# At1g21500 (thale cress) hypothetical protein in Arabidopsis thaliana

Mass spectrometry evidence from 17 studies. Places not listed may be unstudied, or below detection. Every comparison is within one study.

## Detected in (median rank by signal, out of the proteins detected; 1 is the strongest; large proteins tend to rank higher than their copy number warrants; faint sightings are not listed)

• whole plant	#450 of 4600 (3 studies, 200 to 2400)
• seedling	#1400 of 4100 (6 studies, 470 to 1900)
• rosette	#1700 of 2500 (1 study)
• shoot	#2700 of 4500 (2 studies, 1800 to 3600)

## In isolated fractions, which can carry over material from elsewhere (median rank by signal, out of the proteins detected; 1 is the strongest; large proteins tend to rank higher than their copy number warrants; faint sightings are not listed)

• shoot, thylakoids	#60 of 2600 (1 study)
• leaf, thylakoid membranes	#160 of 1100 (3 studies, 77 to 200)

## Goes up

• 150 mM NaCl for 2 days vs untreated, in Col-0 [seedlings of Arabidopsis thaliana Col-0]: 3.3× (n=3)

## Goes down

• ciaf1-1 mutant vs wild type Col-0 [leaves of mature rosette of Arabidopsis thaliana]: 1.5× (n=2)
• lincomycin vs untreated, in Col-0 [6-day-old Arabidopsis thaliana Col-0 seedlings]: quantified only in Col-0 control (n=3)
• lincomycin vs untreated, in gun1-102 mutant [6-day-old Arabidopsis thaliana gun1-102 mutant seedlings]: quantified only in gun1 control (n=3)
• var1-1 mutant vs wild type, under cold stress at 12 °C [whole Arabidopsis thaliana plants]: quantified only in WT cold (n=3)